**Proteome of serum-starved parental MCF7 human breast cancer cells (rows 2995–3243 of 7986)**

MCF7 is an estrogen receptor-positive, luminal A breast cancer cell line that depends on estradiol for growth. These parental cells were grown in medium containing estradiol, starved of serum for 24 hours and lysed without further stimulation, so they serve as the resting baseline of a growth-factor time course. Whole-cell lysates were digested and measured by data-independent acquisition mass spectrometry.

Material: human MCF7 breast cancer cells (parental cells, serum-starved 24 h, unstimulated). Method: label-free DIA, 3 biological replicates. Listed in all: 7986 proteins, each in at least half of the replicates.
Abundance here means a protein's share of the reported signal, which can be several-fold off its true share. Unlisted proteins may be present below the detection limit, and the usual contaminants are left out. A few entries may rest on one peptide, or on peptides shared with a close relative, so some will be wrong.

2995. WDR70 WD repeat-containing protein 70 [Q9NW82] [29 ppm]
2996. ABI1 Abl interactor 1 [Q8IZP0] [29 ppm]
2997. ATP6V1D V-type proton ATPase subunit D [Q9Y5K8] [29 ppm]
2998. MORF4L2 Mortality factor 4-like protein 2 [Q15014] [29 ppm]
2999. FN3KRP Ketosamine-3-kinase [Q9HA64] [29 ppm]
3000. CUL4B Cullin-4B [Q13620] [29 ppm]
3001. PPP1R9B Neurabin-2 [Q96SB3] [29 ppm]
3002. YAP1 Transcriptional coactivator YAP1 [P46937] [29 ppm]
3003. MRPL34 Large ribosomal subunit protein bL34m [Q9BQ48] [29 ppm]
3004. TOR1A Torsin-1A [O14656] [29 ppm]
3005. RAB8A Ras-related protein Rab-8A [P61006] [29 ppm]
3006. TUBA4A Tubulin alpha-4A chain [P68366] [29 ppm]
3007. RAB3GAP2 Rab3 GTPase-activating protein non-catalytic subunit [Q9H2M9] [29 ppm]
3008. MECR Enoyl-[acyl-carrier-protein] reductase, mitochondrial [Q9BV79] [29 ppm]
3009. SETD7 Histone-lysine N-methyltransferase SETD7 [Q8WTS6] [29 ppm]
3010. AUP1 Lipid droplet-regulating VLDL assembly factor AUP1 [Q9Y679] [29 ppm]
3011. IDNK Probable gluconokinase [Q5T6J7] [29 ppm]
3012. TOX4 TOX high mobility group box family member 4 [O94842] [29 ppm]
3013. DHFR Dihydrofolate reductase [P00374] [29 ppm]
3014. TMED5 Transmembrane emp24 domain-containing protein 5 [Q9Y3A6] [29 ppm]
3015. ADPGK ADP-dependent glucokinase [Q9BRR6] [29 ppm]
3016. ABCB7 Iron-sulfur clusters transporter ABCB7, mitochondrial [O75027] [29 ppm]
3017. SDHAF2 Succinate dehydrogenase assembly factor 2, mitochondrial [Q9NX18] [29 ppm]
3018. MAP2K1 Dual specificity mitogen-activated protein kinase kinase 1 [Q02750] [29 ppm]
3019. COMTD1 Catechol O-methyltransferase domain-containing protein 1 [Q86VU5] [29 ppm]
3020. NOL10 Nucleolar protein 10 [Q9BSC4] [29 ppm]
3021. ATRIP ATR-interacting protein [Q8WXE1] [29 ppm]
3022. TAMM41 Phosphatidate cytidylyltransferase, mitochondrial [Q96BW9] [29 ppm]
3023. RING1 E3 ubiquitin-protein ligase RING1 [Q06587] [29 ppm]
3024. GUK1 Guanylate kinase [Q16774] [29 ppm]
3025. MICOS10 MICOS complex subunit MIC10 [Q5TGZ0] [29 ppm]
3026. PTPN6 Tyrosine-protein phosphatase non-receptor type 6 [P29350] [29 ppm]
3027. CLCC1 Chloride channel CLIC-like protein 1 [Q96S66] [29 ppm]
3028. STAG1 Cohesin subunit SA-1 [Q8WVM7] [29 ppm]
3029. PPP3CA Protein phosphatase 3 catalytic subunit alpha [Q08209] [29 ppm]
3030. NUDT16 U8 snoRNA-decapping enzyme [Q96DE0] [29 ppm]
3031. FAR1 Fatty acyl-CoA reductase 1 [Q8WVX9] [29 ppm]
3032. HLA-C HLA class I histocompatibility antigen, C alpha chain [P10321] [29 ppm]
3033. EPN1 Epsin-1 [Q9Y6I3] [29 ppm]
3034. PPP4R1 Serine/threonine-protein phosphatase 4 regulatory subunit 1 [Q8TF05] [29 ppm]
3035. ADCY9 Adenylate cyclase type 9 [O60503] [29 ppm]
3036. CYBC1 Cytochrome b-245 chaperone 1 [Q9BQA9] [29 ppm]
3037. NDUFB7 NADH dehydrogenase [ubiquinone] 1 beta subcomplex subunit 7 [P17568] [29 ppm]
3038. AATF Protein AATF [Q9NY61] [29 ppm]
3039. EIF4E2 Eukaryotic translation initiation factor 4E type 2 [O60573] [29 ppm]
3040. COMMD9 COMM domain-containing protein 9 [Q9P000] [29 ppm]
3041. DHX40 Probable ATP-dependent RNA helicase DHX40 [Q8IX18] [29 ppm]
3042. MBLAC2 Acyl-coenzyme A thioesterase MBLAC2 [Q68D91] [29 ppm]
3043. B4GALT1 Beta-1,4-galactosyltransferase 1 [P15291] [29 ppm]
3044. RIGI Antiviral innate immune response receptor RIG-I [O95786] [29 ppm]
3045. TOLLIP Toll-interacting protein [Q9H0E2] [29 ppm]
3046. GPR107 Protein GPR107 [Q5VW38] [29 ppm]
3047. WRAP73 WD repeat-containing protein WRAP73 [Q9P2S5] [29 ppm]
3048. DR1 Protein Dr1 [Q01658] [29 ppm]
3049. INTS5 Integrator complex subunit 5 [Q6P9B9] [29 ppm]
3050. RBM33 RNA-binding protein 33 [Q96EV2] [29 ppm]
3051. NCK1 SH2/SH3 adapter protein NCK1 [P16333] [29 ppm]
3052. SLC4A2 Anion exchange protein 2 [P04920] [28 ppm]
3053. ALG13 UDP-N-acetylglucosamine transferase subunit ALG13 [Q9NP73] [28 ppm]
3054. DYNLT1 Dynein light chain Tctex-type 1 [P63172] [28 ppm]
3055. PDPR Pyruvate dehydrogenase phosphatase regulatory subunit, mitochondrial [Q8NCN5] [28 ppm]
3056. ATP6AP1 V-type proton ATPase subunit S1 [Q15904] [28 ppm]
3057. NAT14 Probable N-acetyltransferase 14 [Q8WUY8] [28 ppm]
3058. ECSIT Evolutionarily conserved signaling intermediate in Toll pathway, mitochondrial [Q9BQ95] [28 ppm]
3059. ROCK2 Rho-associated protein kinase 2 [O75116] [28 ppm]
3060. DOCK7 Dedicator of cytokinesis protein 7 [Q96N67] [28 ppm]
3061. ETNK1 Ethanolamine kinase 1 [Q9HBU6] [28 ppm]
3062. COIL Coilin [P38432] [28 ppm]
3063. METTL2B tRNA N(3)-cytidine methyltransferase METTL2B [Q6P1Q9] [28 ppm]
3064. GSK3A Glycogen synthase kinase-3 alpha [P49840] [28 ppm]
3065. RNF113A E3 ubiquitin-protein ligase RNF113A [O15541] [28 ppm]
3066. CGN Cingulin [Q9P2M7] [28 ppm]
3067. RNASEH2C Ribonuclease H2 subunit C [Q8TDP1] [28 ppm]
3068. PLEKHF2 Pleckstrin homology domain-containing family F member 2 [Q9H8W4] [28 ppm]
3069. RALB Ras-related protein Ral-B [P11234] [28 ppm]
3070. KAT7 Histone acetyltransferase KAT7 [O95251] [28 ppm]
3071. SMARCA4 SWI/SNF-related matrix-associated actin-dependent regulator of chromatin subfamily A member 4 [P51532] [28 ppm]
3072. IFT25 Intraflagellar transport protein 25 homolog [Q9Y547] [28 ppm]
3073. GOSR2 Golgi SNAP receptor complex member 2 [O14653] [28 ppm]
3074. NDUFA6 NADH dehydrogenase [ubiquinone] 1 alpha subcomplex subunit 6 [P56556] [28 ppm]
3075. MAP2K7 Dual specificity mitogen-activated protein kinase kinase 7 [O14733] [28 ppm]
3076. UAP1 UDP-N-acetylhexosamine pyrophosphorylase [Q16222] [28 ppm]
3077. POLD3 DNA polymerase delta subunit 3 [Q15054] [28 ppm]
3078. CTCF Transcriptional repressor CTCF [P49711] [28 ppm]
3079. VAV2 Guanine nucleotide exchange factor VAV2 [P52735] [28 ppm]
3080. THG1L Probable tRNA(His) guanylyltransferase [Q9NWX6] [28 ppm]
3081. RNASEH2A Ribonuclease H2 subunit A [O75792] [28 ppm]
3082. FAM117A Protein FAM117A [Q9C073] [28 ppm]
3083. PPP6R1 Serine/threonine-protein phosphatase 6 regulatory subunit 1 [Q9UPN7] [28 ppm]
3084. EIF1AD Probable RNA-binding protein EIF1AD [Q8N9N8] [28 ppm]
3085. HCCS Holocytochrome c-type synthase [P53701] [28 ppm]
3086. GTPBP10 GTP-binding protein 10 [A4D1E9] [28 ppm]
3087. CHCHD2 Coiled-coil-helix-coiled-coil-helix domain-containing protein 2 [Q9Y6H1] [28 ppm]
3088. DPF2 Zinc finger protein ubi-d4 [Q92785] [28 ppm]
3089. OGFOD1 Prolyl 3-hydroxylase OGFOD1 [Q8N543] [28 ppm]
3090. SMPD4 Sphingomyelin phosphodiesterase 4 [Q9NXE4] [28 ppm]
3091. PGM1 Phosphoglucomutase-1 [P36871] [28 ppm]
3092. EXOC4 Exocyst complex component 4 [Q96A65] [28 ppm]
3093. DPCD Protein DPCD [Q9BVM2] [28 ppm]
3094. STRN4 Striatin-4 [Q9NRL3] [28 ppm]
3095. CTU1 Cytoplasmic tRNA 2-thiolation protein 1 [Q7Z7A3] [28 ppm]
3096. STARD9 StAR-related lipid transfer protein 9 [Q9P2P6] [28 ppm]
3097. FAHD2A Oxaloacetate tautomerase FAHD2A, mitochondrial [Q96GK7] [28 ppm]
3098. LIPA Lysosomal acid lipase/cholesteryl ester hydrolase [P38571] [28 ppm]
3099. KLHDC4 Kelch domain-containing protein 4 [Q8TBB5] [28 ppm]
3100. POLR1A DNA-directed RNA polymerase I subunit RPA1 [O95602] [28 ppm]
3101. HRAS GTPase HRas [P01112] [28 ppm]
3102. COASY Bifunctional coenzyme A synthase [Q13057] [28 ppm]
3103. ODR4 Protein odr-4 homolog [Q5SWX8] [28 ppm]
3104. GPN1 GPN-loop GTPase 1 [Q9HCN4] [28 ppm]
3105. ADAM10 Disintegrin and metalloproteinase domain-containing protein 10 [O14672] [28 ppm]
3106. SLC38A1 Sodium-coupled neutral amino acid symporter 1 [Q9H2H9] [28 ppm]
3107. POLR3A DNA-directed RNA polymerase III subunit RPC1 [O14802] [28 ppm]
3108. LRSAM1 E3 ubiquitin-protein ligase LRSAM1 [Q6UWE0] [28 ppm]
3109. DHPS Deoxyhypusine synthase [P49366] [28 ppm]
3110. TMEM70 Transmembrane protein 70, mitochondrial [Q9BUB7] [27 ppm]
3111. PDF Peptide deformylase, mitochondrial [Q9HBH1] [27 ppm]
3112. NOS1AP Carboxyl-terminal PDZ ligand of neuronal nitric oxide synthase protein [O75052] [27 ppm]
3113. STRIP1 Striatin-interacting protein 1 [Q5VSL9] [27 ppm]
3114. NFATC2IP NFATC2-interacting protein [Q8NCF5] [27 ppm]
3115. GOSR1 Golgi SNAP receptor complex member 1 [O95249] [27 ppm]
3116. AIF1L Allograft inflammatory factor 1-like [Q9BQI0] [27 ppm]
3117. LCMT1 Leucine carboxyl methyltransferase 1 [Q9UIC8] [27 ppm]
3118. UNG Uracil-DNA glycosylase [P13051] [27 ppm]
3119. TIMM17B Mitochondrial import inner membrane translocase subunit Tim17-B [O60830] [27 ppm]
3120. CC2D1A Coiled-coil and C2 domain-containing protein 1A [Q6P1N0] [27 ppm]
3121. CDIPT CDP-diacylglycerol--inositol 3-phosphatidyltransferase [O14735] [27 ppm]
3122. TWF2 Twinfilin-2 [Q6IBS0] [27 ppm]
3123. DDX19A ATP-dependent RNA helicase DDX19A [Q9NUU7] [27 ppm]
3124. BIRC6 Dual E2 ubiquitin-conjugating enzyme/E3 ubiquitin-protein ligase BIRC6 [Q9NR09] [27 ppm]
3125. FLOT2 Flotillin-2 [Q14254] [27 ppm]
3126. CALB2 Calretinin [P22676] [27 ppm]
3127. FHOD3 FH1/FH2 domain-containing protein 3 [Q2V2M9] [27 ppm]
3128. ALKBH5 RNA demethylase ALKBH5 [Q6P6C2] [27 ppm]
3129. GSE1 Genetic suppressor element 1 [Q14687] [27 ppm]
3130. DMAP1 DNA methyltransferase 1-associated protein 1 [Q9NPF5] [27 ppm]
3131. ASCC2 Activating signal cointegrator 1 complex subunit 2 [Q9H1I8] [27 ppm]
3132. DAG1 Dystroglycan 1 [Q14118] [27 ppm]
3133. GUF1 Translation factor GUF1, mitochondrial [Q8N442] [27 ppm]
3134. TSR2 Pre-rRNA-processing protein TSR2 homolog [Q969E8] [27 ppm]
3135. USP22 Ubiquitin carboxyl-terminal hydrolase 22 [Q9UPT9] [27 ppm]
3136. WDR4 tRNA (guanine-N(7)-)-methyltransferase non-catalytic subunit WDR4 [P57081] [27 ppm]
3137. ARID1A AT-rich interactive domain-containing protein 1A [O14497] [27 ppm]
3138. NISCH Nischarin [Q9Y2I1] [27 ppm]
3139. ABT1 Activator of basal transcription 1 [Q9ULW3] [27 ppm]
3140. TRIM16 Tripartite motif-containing protein 16 [O95361] [27 ppm]
3141. MED1 Mediator of RNA polymerase II transcription subunit 1 [Q15648] [27 ppm]
3142. UBE2H Ubiquitin-conjugating enzyme E2 H [P62256] [27 ppm]
3143. HMOX1 Heme oxygenase 1 [P09601] [27 ppm]
3144. TSPYL1 Testis-specific Y-encoded-like protein 1 [Q9H0U9] [27 ppm]
3145. AKT1 RAC-alpha serine/threonine-protein kinase [P31749] [27 ppm]
3146. ACTR1B Beta-centractin [P42025] [27 ppm]
3147. POLE4 DNA polymerase epsilon subunit 4 [Q9NR33] [27 ppm]
3148. YTHDF2 YTH domain-containing family protein 2 [Q9Y5A9] [27 ppm]
3149. PDZD11 PDZ domain-containing protein 11 [Q5EBL8] [27 ppm]
3150. DTD1 D-aminoacyl-tRNA deacylase 1 [Q8TEA8] [27 ppm]
3151. PCCA Propionyl-CoA carboxylase alpha chain, mitochondrial [P05165] [27 ppm]
3152. SMNDC1 Survival of motor neuron-related-splicing factor 30 [O75940] [27 ppm]
3153. TFF1 Trefoil factor 1 [P04155] [27 ppm]
3154. MINPP1 Multiple inositol polyphosphate phosphatase 1 [Q9UNW1] [27 ppm]
3155. SELENOT Thioredoxin reductase-like selenoprotein T [P62341] [27 ppm]
3156. PALLD Palladin [Q8WX93] [27 ppm]
3157. NOP14 Nucleolar protein 14 [P78316] [27 ppm]
3158. AFDN Afadin [P55196] [27 ppm]
3159. IMP4 U3 small nucleolar ribonucleoprotein protein IMP4 [Q96G21] [27 ppm]
3160. TBC1D4 TBC1 domain family member 4 [O60343] [27 ppm]
3161. SDAD1 Protein SDA1 homolog [Q9NVU7] [27 ppm]
3162. ACTR10 Actin-related protein 10 [Q9NZ32] [27 ppm]
3163. GEMIN2 Gem-associated protein 2 [O14893] [27 ppm]
3164. C11orf68 UPF0696 protein C11orf68 [Q9H3H3] [27 ppm]
3165. SLC25A29 Mitochondrial basic amino acids transporter [Q8N8R3] [27 ppm]
3166. EMC3 ER membrane protein complex subunit 3 [Q9P0I2] [27 ppm]
3167. GOLGA5 Golgin subfamily A member 5 [Q8TBA6] [27 ppm]
3168. DCAF11 DDB1- and CUL4-associated factor 11 [Q8TEB1] [27 ppm]
3169. EXD2 Exonuclease 3'-5' domain-containing protein 2 [Q9NVH0] [27 ppm]
3170. ACBD5 Acyl-CoA-binding domain-containing protein 5 [Q5T8D3] [27 ppm]
3171. MCMBP Mini-chromosome maintenance complex-binding protein [Q9BTE3] [27 ppm]
3172. MTHFS 5-formyltetrahydrofolate cyclo-ligase [P49914] [27 ppm]
3173. CARD19 Caspase recruitment domain-containing protein 19 [Q96LW7] [27 ppm]
3174. ABRAXAS2 BRISC complex subunit Abraxas 2 [Q15018] [27 ppm]
3175. TRAPPC6A Trafficking protein particle complex subunit 6A [O75865] [27 ppm]
3176. BRIP1 Fanconi anemia group J protein [Q9BX63] [27 ppm]
3177. ARMCX3 Armadillo repeat-containing X-linked protein 3 [Q9UH62] [27 ppm]
3178. EPS8 Epidermal growth factor receptor kinase substrate 8 [Q12929] [27 ppm]
3179. NMRAL1 NmrA-like family domain-containing protein 1 [Q9HBL8] [27 ppm]
3180. SENP3 Sentrin-specific protease 3 [Q9H4L4] [26 ppm]
3181. WAPL Wings apart-like protein homolog [Q7Z5K2] [26 ppm]
3182. WRAP53 Telomerase Cajal body protein 1 [Q9BUR4] [26 ppm]
3183. MTOR Serine/threonine-protein kinase mTOR [P42345] [26 ppm]
3184. ESF1 ESF1 homolog [Q9H501] [26 ppm]
3185. OSBPL8 Oxysterol-binding protein-related protein 8 [Q9BZF1] [26 ppm]
3186. STAP2 Signal-transducing adaptor protein 2 [Q9UGK3] [26 ppm]
3187. TFIP11 Tuftelin-interacting protein 11 [Q9UBB9] [26 ppm]
3188. PHF23 PHD finger protein 23 [Q9BUL5] [26 ppm]
3189. GALNT6 Polypeptide N-acetylgalactosaminyltransferase 6 [Q8NCL4] [26 ppm]
3190. COMMD6 COMM domain-containing protein 6 [Q7Z4G1] [26 ppm]
3191. GGPS1 Geranylgeranyl pyrophosphate synthase [O95749] [26 ppm]
3192. RTCA RNA 3'-terminal phosphate cyclase [O00442] [26 ppm]
3193. HMG20B SWI/SNF-related matrix-associated actin-dependent regulator of chromatin subfamily E member 1-related [Q9P0W2] [26 ppm]
3194. CNOT6 CCR4-NOT transcription complex subunit 6 [Q9ULM6] [26 ppm]
3195. INTS10 Integrator complex subunit 10 [Q9NVR2] [26 ppm]
3196. CRYL1 Lambda-crystallin homolog [Q9Y2S2] [26 ppm]
3197. COQ5 2-methoxy-6-polyprenyl-1,4-benzoquinol methylase, mitochondrial [Q5HYK3] [26 ppm]
3198. NADK2 NAD kinase 2, mitochondrial [Q4G0N4] [26 ppm]
3199. RAB3GAP1 Rab3 GTPase-activating protein catalytic subunit [Q15042] [26 ppm]
3200. ABHD12 Lysophosphatidylserine lipase ABHD12 [Q8N2K0] [26 ppm]
3201. SEMA4C Semaphorin-4C [Q9C0C4] [26 ppm]
3202. COQ8A Atypical kinase COQ8A, mitochondrial [Q8NI60] [26 ppm]
3203. NT5C 5'(3')-deoxyribonucleotidase, cytosolic type [Q8TCD5] [26 ppm]
3204. GINS2 DNA replication complex GINS protein PSF2 [Q9Y248] [26 ppm]
3205. CXXC1 CXXC-type zinc finger protein 1 [Q9P0U4] [26 ppm]
3206. ARFIP2 Arfaptin-2 [P53365] [26 ppm]
3207. EMC10 ER membrane protein complex subunit 10 [Q5UCC4] [26 ppm]
3208. INTS2 Integrator complex subunit 2 [Q9H0H0] [26 ppm]
3209. DCTN4 Dynactin subunit 4 [Q9UJW0] [26 ppm]
3210. DNM1 Dynamin-1 [Q05193] [26 ppm]
3211. SCAMP4 Secretory carrier-associated membrane protein 4 [Q969E2] [26 ppm]
3212. GTF2B Transcription initiation factor IIB [Q00403] [26 ppm]
3213. HS2ST1 Heparan sulfate 2-O-sulfotransferase 1 [Q7LGA3] [26 ppm]
3214. ERCC6 DNA excision repair protein ERCC-6 [Q03468] [26 ppm]
3215. VPS28 Vacuolar protein sorting-associated protein 28 homolog [Q9UK41] [26 ppm]
3216. SUGP2 SURP and G-patch domain-containing protein 2 [Q8IX01] [26 ppm]
3217. RAB22A Ras-related protein Rab-22A [Q9UL26] [26 ppm]
3218. TSEN34 tRNA-splicing endonuclease subunit Sen34 [Q9BSV6] [26 ppm]
3219. USP13 Ubiquitin carboxyl-terminal hydrolase 13 [Q92995] [26 ppm]
3220. PDE6D Retinal rod rhodopsin-sensitive cGMP 3',5'-cyclic phosphodiesterase subunit delta [O43924] [26 ppm]
3221. DNAJB12 DnaJ homolog subfamily B member 12 [Q9NXW2] [26 ppm]
3222. SYNE2 Nesprin-2 [Q8WXH0] [26 ppm]
3223. SPG21 Maspardin [Q9NZD8] [26 ppm]
3224. NOL7 U3 small nucleolar RNA-associated protein NOL7 [Q9UMY1] [26 ppm]
3225. PML Protein PML [P29590] [26 ppm]
3226. ZNHIT2 Zinc finger HIT domain-containing protein 2 [Q9UHR6] [26 ppm]
3227. MIPEP Mitochondrial intermediate peptidase [Q99797] [26 ppm]
3228. THOC5 THO complex subunit 5 [Q13769] [26 ppm]
3229. CCDC51 Mitochondrial potassium channel [Q96ER9] [26 ppm]
3230. GOLGB1 Golgin subfamily B member 1 [Q14789] [26 ppm]
3231. SMAP1 Stromal membrane-associated protein 1 [Q8IYB5] [26 ppm]
3232. MRPL35 Large ribosomal subunit protein bL35m [Q9NZE8] [26 ppm]
3233. ZC3HC1 Zinc finger C3HC-type protein 1 [Q86WB0] [26 ppm]
3234. RFC5 Replication factor C subunit 5 [P40937] [26 ppm]
3235. PPCDC Phosphopantothenoylcysteine decarboxylase [Q96CD2] [26 ppm]
3236. DNAJC19 Mitochondrial import inner membrane translocase subunit TIM14 [Q96DA6] [26 ppm]
3237. CHEK1 Serine/threonine-protein kinase Chk1 [O14757] [26 ppm]
3238. SMG8 Nonsense-mediated mRNA decay factor SMG8 [Q8ND04] [26 ppm]
3239. EDC3 Enhancer of mRNA-decapping protein 3 [Q96F86] [26 ppm]
3240. TJP1 Tight junction protein 1 [Q07157] [26 ppm]
3241. TYMS Thymidylate synthase [P04818] [26 ppm]
3242. ARHGAP17 Rho GTPase-activating protein 17 [Q68EM7] [26 ppm]
3243. OTULIN Ubiquitin thioesterase otulin [Q96BN8] [26 ppm]